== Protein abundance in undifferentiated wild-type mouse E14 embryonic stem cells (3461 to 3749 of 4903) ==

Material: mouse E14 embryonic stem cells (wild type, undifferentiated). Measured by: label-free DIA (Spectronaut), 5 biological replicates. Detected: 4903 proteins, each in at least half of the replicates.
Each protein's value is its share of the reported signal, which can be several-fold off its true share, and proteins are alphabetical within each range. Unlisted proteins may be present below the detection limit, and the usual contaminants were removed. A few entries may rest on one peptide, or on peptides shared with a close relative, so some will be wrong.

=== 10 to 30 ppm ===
Alanine--tRNA ligase, mitochondrial (Aars2); Tyrosine-protein kinase ABL2 (Abl2); Isobutyryl-CoA dehydrogenase, mitochondrial (Acad8); Golgi resident protein GCP60 (Acbd3); Actin-related protein 10 (Actr10); Adhesion G protein-coupled receptor E5 (Adgre5); 2-aminoethanethiol dioxygenase (Ado); Activator of 90 kDa heat shock protein ATPase homolog 2 (Ahsa2); RAC-beta serine/threonine-protein kinase (Akt2); GDP-Man:Man(3)GlcNAc(2)-PP-Dol alpha-1,2-mannosyltransferase (Alg11); Alpha-1,3/1,6-mannosyltransferase ALG2 (Alg2); Anaphase-promoting complex subunit 10 (Anapc10); Ankyrin repeat and MYND domain-containing protein 2 (Ankmy2); Ankyrin repeat domain-containing protein 13A (Ankrd13a); Annexin A2 (Anxa2); AP-3 complex subunit sigma-2 (Ap3s2); Amyloid beta precursor like protein 2 (Aplp2); DCC-interacting protein 13-alpha (Appl1); Rho GTPase-activating protein 17 (Arhgap17); Rho guanine nucleotide exchange factor 7 (Arhgef7); AT-rich interactive domain-containing protein 3B (Arid3b); Sarcoplasmic/endoplasmic reticulum calcium ATPase regulator ARLN (Arln); Damage-control phosphatase ARMT1 (Armt1); Beta-arrestin-2 (Arrb2); Plasma membrane calcium-transporting ATPase 1 (Atp2b1).
ATP synthase mitochondrial F1 complex assembly factor 1 (Atpaf1); Vesicle transport protein SEC20 (Bnip1); BRO1 domain-containing protein BROX (Brox); Carbonic anhydrase 13 (Ca13); Cell adhesion molecule 1 (Cadm1); Calpain-1 catalytic subunit (Capn1); Calpastatin (Cast); Coiled-coil and C2 domain-containing protein 1B (Cc2d1b); Cyclin-C (Ccnc); Vacuolar fusion protein CCZ1 homolog (Ccz1); CD81 antigen (Cd81); Cyclin-dependent kinase 12 (Cdk12); Cyclin-dependent kinase 2-associated protein 1 (Cdk2ap1); Protein CEBPZOS (Cebpzos); Centromere protein H (Cenph); Centrosomal protein 43 (Cep43); MICOS complex subunit Mic25 (Chchd6); Chromodomain-helicase-DNA-binding protein 1-like (Chd1l); Serine/threonine-protein kinase Chk2 (Chek2); Rab proteins geranylgeranyltransferase component A 1 (Chm); Cold-inducible RNA-binding protein (Cirbp); Ciliary neurotrophic factor receptor subunit alpha (Cntfr); Bifunctional coenzyme A synthase (Coasy); Conserved oligomeric Golgi complex subunit 2 (Cog2); COMM domain-containing protein 1 (Commd1).
COMM domain-containing protein 2 (Commd2); COMM domain-containing protein 3 (Commd3); Ubiquinone biosynthesis O-methyltransferase, mitochondrial (Coq3); Ubiquinone biosynthesis protein COQ9, mitochondrial (Coq9); Carnitine O-palmitoyltransferase 1, liver isoform (Cpt1a); Death domain-containing protein CRADD (Cradd); Dynactin subunit 3 (Dctn3); Putative hydrolase DDAH2 (Ddah2); ATP-dependent RNA helicase DDX24 (Ddx24); Diacylglycerol kinase zeta (Dgkz); Diablo IAP-binding mitochondrial protein (Diablo); Disks large-associated protein 4 (Dlgap4); DnaJ homolog subfamily C member 3 (Dnajc3); DNA (cytosine-5)-methyltransferase 3B (Dnmt3b); Dedicator of cytokinesis protein 6 (Dock6); Sister chromatid cohesion protein DCC1 (DSCC1); tRNA-dihydrouridine(20) synthase [NAD(P)+]-like (Dus2); Dual specificity tyrosine-phosphorylation-regulated kinase 1A (Dyrk1a); Protein ecdysoneless homolog (Ecd); EF-hand domain-containing protein D2 (Efhd2); Eukaryotic translation initiation factor 4E transporter (Eif4enif1); ER membrane protein complex subunit 10 (Emc10); Mammalian ependymin-related protein 1 (Epdr1); General transcription and DNA repair factor IIH helicase subunit XPD (Ercc2); Endoplasmic reticulum-Golgi intermediate compartment protein 3 (Ergic3).
Erlin-1 (Erlin1); Ethanolamine kinase 1 (Etnk1); Protein phosphatase EYA3 (Eya3); Protein FAM114A2 (Fam114a2); Protein FAM25A (Fam25a); F-box only protein 38 (Fbxo38); NADPH:adrenodoxin oxidoreductase, mitochondrial (Fdxr); FIGNL1-interacting regulator of recombination and mitosis (Firrm); Protein flightless-1 homolog (Flii); UDP-glucose 4-epimerase (Gale); Polypeptide N-acetylgalactosaminyltransferase 2 (Galnt2); GDP-D-glucose phosphorylase 1 (Gdpgp1); Glycerol kinase (Gk); Glutaredoxin-1 (Glrx); Glycolipid transfer protein (Gltp); Golgin subfamily A member 2 (Golga2); Golgi phosphoprotein 3 (Golph3); G patch domain-containing protein 4 (Gpatch4); Glutathione synthetase (Gss); Glutathione S-transferase theta-2 (Gstt2); Maleylacetoacetate isomerase (Gstz1); General transcription factor 3C polypeptide 1 (Gtf3c1); HAUS augmin-like complex subunit 5 (Haus5); HAUS augmin-like complex subunit 7 (Haus7); HBS1-like protein (Hbs1l).
Probable helicase with zinc finger domain (Helz); 3-hydroxyisobutyryl-CoA hydrolase, mitochondrial (Hibch); Holliday junction recognition protein (Hjurp); Serine protease HTRA2, mitochondrial (Htra2); Isoamyl acetate-hydrolyzing esterase 1 homolog (Iah1); Interferon-induced transmembrane protein 1 (Ifitm1); Alpha-internexin (Ina); Integrator complex subunit 10 (Ints10); Integrator complex subunit 12 (Ints12); Lysine-specific demethylase 3A (Kdm3a); Lysine-specific demethylase 3B (Kdm3b); Krueppel-like factor 3 (Klf3); Kelch-like protein 22 (Klhl22); Small kinetochore-associated protein (Knstrn); Laminin subunit beta-1 (Lamb1); LanC-like protein 2 (Lancl2); Leucyl-cystinyl aminopeptidase (Lnpep); Lipopolysaccharide-responsive and beige-like anchor protein (Lrba); Leucine-rich repeat-containing protein 57 (Lrrc57); E3 ubiquitin-protein ligase listerin (Ltn1); Melanoma-associated antigen D1 (Maged1); Dolichyl-diphosphooligosaccharide--protein glycosyltransferase subunit MAGT1 (Magt1); m-AAA protease-interacting protein 1, mitochondrial (Maip1); Dual specificity mitogen-activated protein kinase kinase 4 (Map2k4); Dual specificity mitogen-activated protein kinase kinase 6 (Map2k6).
Dual specificity mitogen-activated protein kinase kinase 7 (Map2k7); Ensconsin (Map7); C-Jun-amino-terminal kinase-interacting protein 3 (Mapk8ip3); Membrane-bound acylglycerophosphatidylinositol O-acyltransferase MBOAT7 (Mboat7); Malonyl-CoA-acyl carrier protein transacylase, mitochondrial (Mcat); Mediator of RNA polymerase II transcription subunit 22 (Med22); Mediator of RNA polymerase II transcription subunit 25 (Med25); tRNA (guanine-N(7)-)-methyltransferase (Mettl1); eEF1A lysine and N-terminal methyltransferase (Mettl13); N(6)-adenosine-methyltransferase non-catalytic subunit METTL14 (Mettl14); Methyltransferase-like 26 (Mettl26); Transport and Golgi organization protein 1 homolog (Mia3); Migration and invasion enhancer 1 (Mien1); Ubiquitin carboxyl-terminal hydrolase MINDY-1 (Mindy1); Mitochondrial intermediate peptidase (Mipep); Multiple myeloma tumor-associated protein 2 homolog (Mmtag2); 55 kDa erythrocyte membrane protein (Mpp1); Large ribosomal subunit protein mL66 (Mrps18a); Small ribosomal subunit protein mS35 (Mrps35); Myb/SANT-like DNA-binding domain-containing protein 2 (Msantd2); Mitochondrial amidoxime reducing component 2 (Mtarc2); NADH-ubiquinone oxidoreductase chain 4 (Mtnd4); Unconventional myosin-Ie (Myo1e); NAD kinase 2, mitochondrial (Nadk2); Homeobox protein NANOG (Nanog).
Napsin-A (Napsa); Protein NATD1 (Natd1); Condensin-2 complex subunit G2 (Ncapg2); Protein NDRG3 (Ndrg3); NADH dehydrogenase [ubiquinone] 1 beta subcomplex subunit 1 (Ndufb1); Serine/threonine-protein kinase Nek7 (Nek7); Nuclear factor NF-kappa-B p105 subunit (Nfkb1); Cysteine desulfurase (Nfs1); Nipped-B-like protein (Nipbl); NF-kappa-B-activating protein (Nkap); NAD(P) transhydrogenase, mitochondrial (Nnt); Nucleolar MIF4G domain-containing protein 1 (Nom1); Sterol-4-alpha-carboxylate 3-dehydrogenase, decarboxylating (Nsdhl); 7-methylguanosine phosphate-specific 5'-nucleotidase (Nt5c3b); Bis(5'-nucleosyl)-tetraphosphatase [asymmetrical] (Nudt2); Oxysterol-binding protein-related protein 11 (Osbpl11); Prolyl 3-hydroxylase 1 (P3h1); Prolyl 4-hydroxylase subunit alpha-1 (P4ha1); Protein pelota homolog (Pelo); Phosphoglucomutase-1 (Pgm1); Pyroglutamyl-peptidase 1 (Pgpep1); Phosphatidylinositol 4-kinase type 2-alpha (Pi4k2a); E3 SUMO-protein ligase PIAS2 (Pias2); GPI-anchor transamidase (Pigk); GPI-anchor transamidase component PIGU (Pigu).
Phosphoinositide 3-kinase regulatory subunit 4 (Pik3r4); Phosphatidylinositol 5-phosphate 4-kinase type-2 beta (Pip4k2b); Plakophilin-1 (Pkp1); Putative phospholipase B-like 2 (Plbd2); Procollagen-lysine,2-oxoglutarate 5-dioxygenase 1 (Plod1); Phospholipid scramblase 1 (Plscr1); Arginine/serine-rich protein PNISR (Pnisr); Bifunctional polynucleotide phosphatase/kinase (Pnkp); Protein O-glucosyltransferase 2 (Poglut2); DNA polymerase delta subunit 3 (Pold3); Guanine nucleotide-exchange factor SEC12 (Preb); Proline and serine-rich protein 1 (Proser1); Pre-mRNA-processing factor 39 (Prpf39); Prostaglandin E synthase 2 (Ptges2); Pumilio homolog 2 (Pum2); PWWP domain-containing DNA repair factor 3A (Pwwp3a); Splicing factor C9orf78 homolog (Q3TQI7); UPF0489 protein C5orf22 homolog (Q8BGC1); Uncharacterized protein C19orf47 homolog (Q8R3Y5); Nicotinate-nucleotide pyrophosphorylase [carboxylating] (Qprt); Rab11 family-interacting protein 1 (Rab11fip1); Rab GTPase-activating protein 1 (Rabgap1); Ankycorbin (Rai14); Ras-related protein Rap-2c (Rap2c); Ribosomal biogenesis factor (Rbis).
RNA-binding protein 33 (Rbm33); RNA-binding protein 5 (Rbm5); Chaperone Ric-8B (Ric8b); RAB7A-interacting MON1-CCZ1 complex subunit 1 (Rimoc1); Serine/threonine-protein kinase RIO1 (Riok1); E3 ubiquitin-protein ligase BRE1A (Rnf20); Regulation of nuclear pre-mRNA domain-containing protein 2 (Rprd2); Pseudouridylate synthase RPUSD4, mitochondrial (Rpusd4); Ras-related GTP-binding protein C (Rragc); Ras-related protein R-Ras (Rras); Protein S100-A11 (S100a11); Scaffold attachment factor B2 (Safb2); Protein Smaug homolog 2 (Samd4b); Protein SCO1 homolog, mitochondrial (Sco1); Syndecan-1 (Sdc1); Stromal cell-derived factor 2-like protein 1 (Sdf2l1); Translocation protein SEC62 (Sec62); Sentrin-specific protease 2 (Senp2); Histone-lysine N-methyltransferase SETDB1 (Setdb1); Leucine-rich repeat protein SHOC-2 (Shoc2); Solute carrier family 12 member 6 (Slc12a6/Slc12a4); Neutral amino acid transporter B(0) (Slc1a5); Mitochondrial ornithine transporter 1 (Slc25a15); Solute carrier family 35 member F2 (Slc35f2); Y+L amino acid transporter 2 (Slc7a6).
Y+L amino acid transporter 1 (Slc7a7); Sarcolemmal membrane-associated protein (Slmap); Mothers against decapentaplegic homolog 4 (Smad4); Nonsense-mediated mRNA decay factor SMG7 (Smg7); Nonsense-mediated mRNA decay factor SMG8 (Smg8); Spermine synthase (Sms); Smoothelin-like protein 2 (Smtnl2); Synaptosomal-associated protein 29 (Snap29); Gamma-synuclein (Sncg); Transcription factor Sp1 (Sp1); Sphingosine kinase 2 (Sphk2); Spindlin-1 (Spin1); Steroid receptor RNA activator 1 (Sra1); Signal transducing adapter molecule 1 (Stam); Signal transducing adapter molecule 2 (Stam2); Syntaxin-8 (Stx8); SURP and G-patch domain-containing protein 1 (Sugp1); Inactive C-alpha-formylglycine-generating enzyme 2 (Sumf2); TAF6-like RNA polymerase II p300/CBP-associated factor-associated factor 65 kDa subunit 6L (Taf6l); Transcription initiation factor TFIID subunit 7 (Taf7); Transcription initiation factor TFIID subunit 8 (Taf8); TBC1 domain family member 10B (Tbc1d10b); TBC1 domain family member 23 (Tbc1d23); Tubulin-specific chaperone E (Tbce); F-box-like/WD repeat-containing protein TBL1X (Tbl1x).
Transcription factor 20 (Tcf20); Ribosome quality control complex subunit TCF25 (Tcf25); Tyrosyl-DNA phosphodiesterase 1 (Tdp1); Testis development-related protein (Tdrp); Terminal nucleotidyltransferase 4B (Tent4b); Probable tRNA(His) guanylyltransferase (Thg1l); Thymocyte nuclear protein 1 (Thyn1); Mitochondrial import inner membrane translocase subunit Tim10 (Timm10); Transmembrane 9 superfamily member 3 (Tm9sf3); Transmembrane emp24 domain-containing protein 1 (Tmed1); Transmembrane protein 237 (Tmem237); Cell cycle control protein 50A (Tmem30a); DNA topoisomerase 3-beta-1 (Top3b); Torsin-2A (Tor2a); TOX high mobility group box family member 4 (Tox4); EKC/KEOPS complex subunit Tprkb (Tprkb); Tumor rejection antigen P815A (Trap1a); Trafficking protein particle complex subunit 1 (Trappc1); tRNA (guanine(27)-N(2))-dimethyltransferase (Trmt1l); Transcription termination factor 2 (Ttf2); Gamma-tubulin complex component 2 (Tubgcp2); Gamma-tubulin complex component 3 (Tubgcp3); Tubby-related protein 3 (Tulp3); Gamma-taxilin (Txlng); Ubiquitin-conjugating enzyme E2 G1 (Ube2g1).
Ubiquitin-conjugating enzyme E2 T (Ube2t); Ubiquitin conjugation factor E4 A (Ube4a); Ufm1-specific protease 2 (Ufsp2); Ubiquinol-cytochrome c reductase complex assembly factor 4 (Uqcc4); Vacuolar protein sorting-associated protein 53 homolog (Vps53); Vacuolar protein sorting-associated protein 72 homolog (Vps72); Vesicle transport through interaction with t-SNAREs homolog 1B (Vti1b); von Willebrand factor A domain-containing protein 5A (Vwa5a); WD repeat and FYVE domain-containing protein 1 (Wdfy1); Protein Wiz (Wiz); Protein YIPF5 (Yipf5); 3'-5' RNA helicase YTHDC2 (Ythdc2); DBF4-type zinc finger-containing protein 2 homolog (Zdbf2); DBIRD complex subunit ZNF326 (Znf326).